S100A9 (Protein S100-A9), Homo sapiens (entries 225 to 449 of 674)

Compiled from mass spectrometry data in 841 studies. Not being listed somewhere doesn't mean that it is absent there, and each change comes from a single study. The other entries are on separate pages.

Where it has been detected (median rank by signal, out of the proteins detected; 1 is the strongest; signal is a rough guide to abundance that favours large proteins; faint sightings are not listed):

- HPDE cells [rank 530 of 2500 (1 study)]
- MDA-MB-436 cells [rank 430 of 1600 (1 study)]
- pancreas [rank 650 of 3600 (6 studies, 580 to 2600)]
- HaCaT cells [rank 600 of 3000 (4 studies, 300 to 5600)]
- MCF10A cells [rank 730 of 4500 (10 studies, middle half 73 to 1100)]
- blood plasma [rank 210 of 360 (30 studies, middle half 170 to 250)]
- left ventricle [rank 780 of 5000 (5 studies, 690 to 4600)]
- N/TERT-1 keratinocytes [rank 930 of 6900 (1 study)]
- MDA-MB-415 cells [rank 710 of 4000 (1 study)]
- nasal mucosa [rank 720 of 4000 (1 study)]
- anus [rank 580 of 2600 (1 study)]
- left atrium [rank 860 of 5300 (1 study)]
- teratoma [rank 700 of 3400 (1 study)]
- aqueous humor [rank 330 of 740 (6 studies, 120 to 470)]
- adrenal gland [rank 1000 of 6900 (2 studies, 630 to 1400)]
- dermal interstitial fluid [rank 430 of 1300 (1 study)]
- intervertebral disc [rank 460 of 1400 (1 study)]
- epidermal keratinocytes [rank 630 of 2600 (2 studies, 230 to 1000)]
- BT-20 cells [rank 960 of 6000 (2 studies, 24 to 1900)]
- muscle-tendon tissue [rank 680 of 3000 (1 study)]
- thyroid gland [rank 800 of 4100 (2 studies, 510 to 1100)]
- heart [rank 690 of 3000 (4 studies, 150 to 880)]
- PC-3 cells [rank 1000 of 6400 (3 studies, 450 to 4900)]
- Burkitt lymphoma tumor [rank 890 of 4900 (1 study)]
- iPSC-derived microglia [rank 890 of 4800 (4 studies, 360 to 4600)]
- breast [rank 620 of 2300 (6 studies, 480 to 1400)]
- abdominal aorta [rank 320 of 600 (1 study)]
- chorionic villus [rank 340 of 680 (1 study)]
- colon mucosa [rank 870 of 4200 (3 studies, 630 to 930)]
- T cells [rank 850 of 4000 (3 studies, 120 to 3300)]
- IMR-90 cells [rank 1200 of 7500 (1 study)]
- mammary gland [rank 420 of 950 (1 study)]
- right ventricle myocardium [rank 710 of 2600 (1 study)]
- follicular fluid [rank 440 of 980 (1 study)]
- myoblasts [rank 820 of 3400 (1 study)]
- glioblastoma [rank 960 of 4300 (4 studies, 440 to 5800)]
- right atrium [rank 1100 of 5200 (2 studies, 710 to 1500)]
- prostate [rank 750 of 2500 (3 studies, 66 to 3800)]
- embryo [rank 520 of 1200 (1 study)]
- sural nerve [rank 460 of 920 (1 study)]
- bone marrow reticulocytes [rank 640 of 1700 (1 study)]
- colorectal adenoma [rank 1100 of 5200 (2 studies, 860 to 1400)]
- medulloblastoma [rank 1400 of 8200 (1 study)]
- maternal-fetal contact region [rank 550 of 1200 (1 study)]
- WI-38 cells [rank 800 of 2500 (1 study)]
- heart left ventricle [rank 890 of 3100 (5 studies, 800 to 2100)]
- memory T cells [rank 1200 of 5500 (1 study)]
- medulloblastoma tumor [rank 1500 of 8300 (1 study)]
- frontal cortex [rank 870 of 2900 (4 studies, 330 to 1300)]
- placental villi (Homo sapiens with Zika virus) [rank 930 of 3200 (1 study)]
- outer annulus fibrosus [rank 640 of 1500 (1 study)]
- dermis [rank 840 of 2500 (2 studies, 230 to 1500)]
- pancreatic β-like cell spheroids [rank 820 of 2400 (1 study)]
- tumor-associated macrophages [rank 1200 of 4700 (2 studies, 300 to 2000)]
- left atrial appendage [rank 800 of 2200 (1 study)]
- iPSC-derived astrocytes (Homo sapiens with JC polyomavirus) [rank 1500 of 7600 (1 study)]
- placenta [rank 780 of 2000 (2 studies, 420 to 1100)]
- kidney [rank 980 of 3100 (8 studies, middle half 580 to 1300)]
- pancreatic duct-like organoids [rank 1300 of 5200 (2 studies, 300 to 2200)]
- brain [rank 1300 of 5100 (3 studies, 790 to 1500)]
- pancreatic islets [rank 1500 of 6900 (1 study)]
- ascending colon [rank 860 of 2300 (1 study)]
- alveolar type 2 epithelial cells [rank 930 of 2600 (1 study)]
- placental villi [rank 1000 of 3200 (1 study)]
- HepaRG cells [rank 860 of 2200 (2 studies, 690 to 1000)]
- hepatocytes [rank 1100 of 3500 (5 studies, 880 to 2100)]
- HCC1937 cells [rank 1200 of 4100 (1 study)]
- interventricular septum [rank 1400 of 5400 (1 study)]
- adrenal medulla [rank 950 of 2400 (1 study)]
- macrophages [rank 1200 of 3600 (2 studies, 120 to 2200)]
- kidney tubulointerstitium [rank 1600 of 6800 (1 study)]
- Hs68 cells [rank 680 of 1200 (1 study)]
- ventricular zone [rank 1000 of 2600 (1 study)]
- jejunal mucosa [rank 1600 of 6400 (1 study)]
- SIG-M5 cells [rank 1600 of 5800 (1 study)]
- cultured breast cell line [rank 1700 of 6900 (1 study)]
- appendix [rank 940 of 2000 (1 study)]
- jejunal enterocytes [rank 1600 of 6200 (1 study)]
- colon organoids [rank 1800 of 7500 (1 study)]
- anterior lens capsule [rank 1600 of 5500 (1 study)]
- chorionic villi [rank 840 of 1500 (1 study)]
- right atrial appendage [rank 1400 of 3900 (1 study)]
- skeletal muscle [rank 1100 of 2300 (12 studies, middle half 450 to 1400)]
- metastatic tumor [rank 1000 of 2100 (1 study)]
- 3D bone model [rank 1300 of 3300 (1 study)]
- chronic lymphocytic leukemia cells [rank 1400 of 4000 (2 studies, 1300 to 1600)]
- low-grade serous ovarian cancer cells [rank 1300 of 3400 (1 study)]
- paraganglioma [rank 1400 of 3500 (1 study)]
- MUTZ-3 cells [rank 1500 of 4200 (1 study)]
- cerebellar cortex [rank 910 of 1500 (1 study)]
- blood platelets [rank 1300 of 3200 (3 studies, 530 to 1800)]
- tumor [rank 1900 of 6200 (1 study)]
- trigeminal ganglion [rank 1100 of 2300 (1 study)]
- cerebral cortex [rank 1800 of 5500 (4 studies, 260 to 3400)]
- pheochromocytoma cells [rank 1500 of 3600 (1 study)]
- pericytes (Homo sapiens with Human immunodeficiency virus 1 with Severe acute respiratory syndrome coronavirus 2) [rank 2000 of 6500 (1 study)]
- OCI-AML3 cells [rank 1600 of 4300 (3 studies, 950 to 2300)]
- aortic valve [rank 1500 of 3800 (1 study)]
- retina [rank 1600 of 4100 (2 studies, 1100 to 2100)]
- bile [rank 1100 of 2000 (2 studies, 910 to 1400)]
- terminal ileum [rank 990 of 1500 (1 study)]
- OE19 cells [rank 1500 of 3200 (1 study)]
- mammary epithelial and breast cancer cell lines [rank 1700 of 4300 (1 study)]
- U937 cells [rank 1900 of 5100 (2 studies, 650 to 3100)]
- platelets [rank 1500 of 3300 (4 studies, 970 to 2200)]
- cardiac organoids [rank 1900 of 5200 (2 studies, 1100 to 2700)]
- B-ALL cells [rank 1100 of 1800 (1 study)]
- keratinocytes [rank 1700 of 4000 (5 studies, 810 to 2000)]
- TEX cells [rank 2200 of 6800 (1 study)]
- JSQ-3 cells [rank 1500 of 3300 (1 study)]
- MCF-7 cells [rank 2400 of 7900 (6 studies, 1600 to 5500)]
- EOL-1 cells [rank 2100 of 5900 (1 study)]
- premotor cortex [rank 1700 of 3700 (1 study)]
- dermal lymphatic endothelial cells [rank 1900 of 4600 (1 study)]
- brain organoids (Homo sapiens with Oropouche virus) [rank 2100 of 5200 (1 study)]
- glioblastoma tumor [rank 1600 of 3100 (1 study)]
- induced regulatory T cells [rank 1700 of 3500 (1 study)]
- NCI-H1650 cells [rank 1700 of 3300 (1 study)]
- coronary artery endothelial cells [rank 1700 of 3100 (1 study)]
- PL-21 cells [rank 2300 of 5700 (1 study)]
- 22Rv1 cells [rank 2400 of 6100 (2 studies, 42 to 4800)]
- hepatocyte spheroids [rank 1900 of 3700 (1 study)]
- HUVEC [rank 2400 of 5200 (2 studies, 1400 to 3300)]
- hippocampus [rank 2100 of 4100 (2 studies, 2000 to 2300)]
- LS1034 cells [rank 2900 of 7900 (1 study)]
- HCT116 cells [rank 2900 of 7400 (5 studies, 1400 to 6000)]
- A431 cells [rank 2700 of 6200 (2 studies, 840 to 4500)]
- AML cells [rank 2600 of 6000 (3 studies, 20 to 2900)]
- RPE1 cells [rank 1800 of 2900 (1 study)]
- internal thoracic artery endothelial cells [rank 1900 of 3000 (1 study)]
- kidney cortex [rank 1900 of 3100 (3 studies, 420 to 2600)]
- OVCAR-8 cells [rank 2700 of 6000 (1 study)]
- cortical plate [rank 1800 of 2600 (1 study)]
- iPSC-derived endothelial cells [rank 2800 of 6700 (1 study)]
- MV4-11 cells [rank 2600 of 5500 (4 studies, 140 to 5700)]
- pericytes (Homo sapiens with Severe acute respiratory syndrome coronavirus 2) [rank 2800 of 6500 (1 study)]
- cortical organoids [rank 2500 of 4800 (1 study)]
- germinal vesicle oocytes [rank 2800 of 6000 (1 study)]
- astrocytes (Homo sapiens with Human immunodeficiency virus 1 with Severe acute respiratory syndrome coronavirus 2) [rank 2700 of 5600 (1 study)]
- N/TERT keratinocytes [rank 2500 of 4700 (1 study)]
- thymus [rank 2000 of 3100 (1 study)]
- THP-1 cells (Homo sapiens with Mycobacterium marinum) [rank 2100 of 3100 (1 study)]
- H441 cells [rank 3300 of 7600 (1 study)]
- OKF6/TERT1 cells [rank 2400 of 4100 (1 study)]
- luminal progenitor cells [rank 3000 of 5800 (1 study)]
- LS174T cells [rank 3000 of 6000 (1 study)]
- NCI-H1568 cells [rank 3300 of 7200 (1 study)]
- astrocytes (Homo sapiens with Severe acute respiratory syndrome coronavirus 2) [rank 3000 of 5600 (1 study)]
- glioblastoma stem cells [rank 2300 of 3400 (1 study)]
- U2OS cells [rank 3300 of 6600 (3 studies, 73 to 5400)]
- kidney tubules [rank 2900 of 5000 (1 study)]
- thoracic aorta [rank 3500 of 6800 (1 study)]
- iPSC-derived cortical neurons [rank 2900 of 4600 (1 study)]
- pericytes [rank 3400 of 6500 (1 study)]
- pancreatic neuroendocrine neoplasm [rank 3600 of 7000 (1 study)]
- testis [rank 3300 of 5700 (1 study)]
- U1 cells (Homo sapiens with Human immunodeficiency virus 1) [rank 3600 of 6400 (1 study)]
- dermal fibroblasts [rank 3400 of 5700 (5 studies, 1200 to 4200)]
- MDA-MB-231 cells [rank 3300 of 5000 (4 studies, 2200 to 3800)]
- A549 cells [rank 3900 of 6900 (4 studies, 2300 to 4500)]
- astrocytes [rank 3600 of 5600 (1 study)]
- mammary xenograft tumor (Homo sapiens with Mus musculus) [rank 4300 of 8100 (1 study)]
- neural stem cells [rank 4500 of 8400 (2 studies, 2900 to 6000)]
- Huh7 cells [rank 4300 of 7400 (3 studies, 3200 to 4300)]
- prefrontal cortex [rank 4700 of 8500 (1 study)]
- Huh7 cells (Homo sapiens with MERS coronavirus) [rank 4300 of 6900 (1 study)]
- glioma stem cells [rank 4400 of 7000 (3 studies, 1100 to 6700)]
- induced pluripotent stem cells [rank 4600 of 7700 (2 studies)]
- lentoid bodies [rank 4900 of 8700 (1 study)]
- Huh7 cells (Homo sapiens with SARS coronavirus) [rank 4200 of 6500 (1 study)]
- 2-cell embryo [rank 4200 of 6100 (1 study)]
- placenta barrier model [rank 4600 of 7200 (1 study)]
- LM2 cells [rank 4800 of 7400 (1 study)]
- SW480 cells [rank 5200 of 8500 (1 study)]
- GP2d cells [rank 4700 of 6700 (1 study)]
- Huh7 cells (Homo sapiens with Severe acute respiratory syndrome coronavirus 2) [rank 5100 of 7600 (1 study)]

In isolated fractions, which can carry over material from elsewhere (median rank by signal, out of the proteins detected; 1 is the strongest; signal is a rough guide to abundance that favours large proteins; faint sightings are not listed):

- salivary pellicle, pellicle [rank 1 of 450 (1 study)]
- neutrophils, cytosol [rank 2 of 980 (2 studies, 1 to 4)]
- PLB-985 cells, extracellular vesicles (Homo sapiens with Aspergillus fumigatus) [rank 4 of 1500 (1 study)]
- dental calculus, insoluble fraction (microbial community with Homo sapiens) [rank 2 of 290 (1 study)]
- PLB-985 cells, extracellular vesicles [rank 5 of 1500 (1 study)]
- THP-1 cells, culture medium [rank 8 of 2000 (1 study)]
- neutrophils, culture medium [rank 2 of 45 (1 study)]
- neutrophils, neutrophil extracellular traps [rank 6 of 400 (2 studies, 1 to 12)]
- salivary pellicle, 3-min pellicle [rank 7 of 350 (1 study)]
- OMM2.5 cells, extracellular vesicles [rank 16 of 1600 (1 study)]
- colorectal cancer organoids, culture medium [rank 26 of 3700 (1 study)]
- lung, soluble fraction [rank 37 of 2300 (1 study)]
- appendix, lysosome-enriched fraction [rank 36 of 2100 (1 study)]
- saliva, extracellular vesicles [rank 20 of 660 (3 studies, 16 to 27)]
- lung, insoluble fraction [rank 32 of 1400 (1 study)]
- K562 cells, SMA-resistant membranes [rank 26 of 710 (1 study)]
- bone marrow, extracellular vesicles [rank 32 of 950 (1 study)]
- circulating angiogenic cells, culture medium [rank 36 of 1100 (1 study)]
- bronchial epithelial cells, mucus [rank 72 of 4000 (1 study)]
- 3D airway model, culture medium [rank 9 of 61 (1 study)]
- monocyte-derived macrophages, culture medium [rank 36 of 930 (1 study)]
- wound fluid, peptide fraction (<30 kDa filtrate) [rank 36 of 840 (1 study)]
- RL95-2 cells, extracellular vesicles [rank 51 of 1400 (1 study)]
- stromal vascular fraction, extracellular vesicles [rank 31 of 390 (1 study)]
- musculoskeletal amyloidoma, Congo red-positive regions [rank 26 of 260 (1 study)]
- HL-60 cells, SMA-resistant membranes [rank 63 of 1400 (1 study)]
- urine, extracellular vesicles [rank 72 of 1700 (7 studies, 6 to 490)]
- MCF10A cells, extracellular vesicles [rank 64 of 1300 (2 studies, 24 to 100)]
- liver, low-speed pellet [rank 140 of 3600 (1 study)]
- monocyte-derived macrophages, cell surface [rank 74 of 890 (1 study)]
- SW480 cells, culture medium [rank 180 of 5100 (1 study)]
- kidney machine perfusate, depleted of abundant proteins [rank 72 of 600 (1 study)]
- Jurkat cells, SMA-resistant membranes [rank 120 of 1500 (1 study)]
- bronchoalveolar lavage fluid, depleted of abundant proteins [rank 120 of 1700 (1 study)]
- nasal epithelial cells, mucus [rank 190 of 4000 (1 study)]
- blood plasma, extracellular vesicles [rank 84 of 740 (5 studies, 9 to 150)]
- hemodialysis filter membrane eluate, eluate [rank 100 of 1000 (1 study)]
- ascites, soluble fraction [rank 70 of 380 (1 study)]
- U2OS cells, SDS-insoluble fraction [rank 120 of 1000 (1 study)]
- aortic valve, extracellular vesicles [rank 110 of 900 (1 study)]
- OVCAR-8 cells, cell surface [rank 140 of 1300 (1 study)]
- monocytes, cell surface [rank 88 of 500 (1 study)]
- ascites, extracellular vesicles [rank 180 of 1600 (2 studies, 68 to 290)]
- THP-1 macrophages, culture medium [rank 94 of 430 (1 study)]
- seminal plasma, extracellular vesicles [rank 120 of 720 (1 study)]
- blood, depleted of abundant proteins [rank 150 of 1100 (1 study)]
- HCT116 cells, nucleoli [rank 150 of 970 (1 study)]
- bronchial epithelial cells, apical secretome [rank 110 of 500 (1 study)]
- MDA-MB-231 cells, cell surface [rank 100 of 450 (1 study)]